## Saccharomyces cerevisiae SDH8 (Succinate dehydrogenase assembly factor 4, mitochondrial)

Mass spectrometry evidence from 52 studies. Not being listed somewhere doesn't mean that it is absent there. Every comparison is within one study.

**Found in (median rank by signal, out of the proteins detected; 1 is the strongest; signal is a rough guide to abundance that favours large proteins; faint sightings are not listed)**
colonies | #450 of 2500 (1 study)
meiotic cells | #1100 of 2600 (1 study)
cultured cells | #1400 of 3500 (41 studies, middle half 800 to 1900)

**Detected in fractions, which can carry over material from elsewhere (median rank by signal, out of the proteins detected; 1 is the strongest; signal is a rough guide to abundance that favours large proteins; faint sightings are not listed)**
cultured cells, mitochondria | #240 of 1800 (2 studies, 200 to 280)
cultured cells, vacuoles | #600 of 2100 (1 study)
cultured cells, 3,000 g pellet | #950 of 3900 (1 study)
cultured cells, 1,000 g pellet | #1100 of 3900 (1 study)

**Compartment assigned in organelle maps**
mitochondrion | yeast cells

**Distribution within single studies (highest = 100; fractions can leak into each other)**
fractions of cultured cells: 30 kDa filter retentate 100, 50 kDa filter retentate 78
fractions of cultured cells: 3,000 g pellet 100, 1,000 g pellet 83, 6,000 g pellet 26

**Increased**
wild-type Saccharomyces cerevisiae cells grown in SCD medium | tunicamycin (4 h) vs untreated | 2.7-fold (n=4)
wild-type Saccharomyces cerevisiae cells grown in SCD medium | tunicamycin (4 h) vs untreated, in rpn4 deletion cells | 1.9-fold (n=4)
Saccharomyces cerevisiae BY4741 cells | 2 h glycerol at 37°C vs glucose, wild type | 2.2-fold (n=4)
clarified lysate of Saccharomyces cerevisiae BY4742 cells from log-phase culture | desiccated and rehydrated soluble fraction vs total lysate | 1.9-fold (n=3)
whole-cell homogenate of Saccharomyces cerevisiae (strain SSY122) cells grown in SCD medium | 2 ug/ml tunicamycin (3 h) vs untreated | 2.2-fold (n=3)
baker's yeast cells | FAS2 promoter and 5' UTR swap vs wild type | 2-fold (n=4)
whole cells of Saccharomyces cerevisiae strain BY4741 | oleate vs glucose as carbon source | 1.9-fold (n=4)
haploid Saccharomyces cerevisiae cells grown in SCD medium | prior heat shock vs no heat shock, 1 h glucose starvation | 2.9-fold (n=4)

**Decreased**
Saccharomyces cerevisiae cells | 2 h recovery vs YPE growth, wild type | 2-fold (n=3)
Saccharomyces cerevisiae W303-derived yeast cells | atg13 deletion vs wild type, both under nitrogen starvation | 1.9-fold (n=3)
Saccharomyces cerevisiae W303-derived yeast cells | atg13 pho81 double deletion vs wild type, both under nitrogen starvation | 1.9-fold (n=3)

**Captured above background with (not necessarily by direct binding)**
streptavidin pull-downs of desthiobiotin-labeled proteins from Saccharomyces cerevisiae cells | DestniID-Odc1 proximity labeling vs empty-vector control | quantified only in DestniID-Odc1 (n=3)

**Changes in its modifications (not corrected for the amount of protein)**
S83 phosphorylation (P38345): Saccharomyces cerevisiae cells grown in synthetic dextrose complete medium | rapamycin for 1 h vs untreated, in npr1 deletion cells | 2.3-fold higher (n=3)
S83 phosphorylation (P38345): Saccharomyces cerevisiae wild-type cells grown in synthetic dextrose complete medium | nitrogen starvation vs exponential growth, wild type | 3.1-fold lower (n=6)
S95 phosphorylation (P38345): Saccharomyces cerevisiae cells grown in synthetic dextrose complete medium | rim15 deletion vs wild type, both treated with rapamycin for 1 h | 3-fold lower (n=3)
S95 phosphorylation (P38345): Saccharomyces cerevisiae cells grown in synthetic dextrose complete medium | rapamycin for 1 h vs untreated, in npr1 deletion cells | 1.6-fold higher (n=3)
S95 phosphorylation (P38345): Saccharomyces cerevisiae cells grown in SD medium | 8 days of starvation vs exponential growth, both untreated | 2.6-fold lower (n=3)
S95 phosphorylation (P38345): Saccharomyces cerevisiae cells grown in SD medium | heat shock vs exponential growth, both untreated | quantified only in exponential untreated (n=3)
S95 phosphorylation (P38345): Saccharomyces cerevisiae wild-type cells grown in synthetic dextrose complete medium | nitrogen starvation vs exponential growth, wild type | 2.2-fold lower (n=6)
T60 phosphorylation (P38345): Saccharomyces cerevisiae cells grown in synthetic dextrose complete medium | rim15 deletion vs wild type, both treated with rapamycin for 1 h | 2.2-fold lower (n=3)
T60 phosphorylation (P38345): Saccharomyces cerevisiae cells grown in synthetic dextrose complete medium | rapamycin for 1 h vs untreated, in npr1 deletion cells | 2.8-fold higher (n=3)
T60 phosphorylation (P38345): Saccharomyces cerevisiae cells grown in SD medium | 8 days of starvation vs exponential growth, both untreated | quantified only in day 8 untreated (n=3)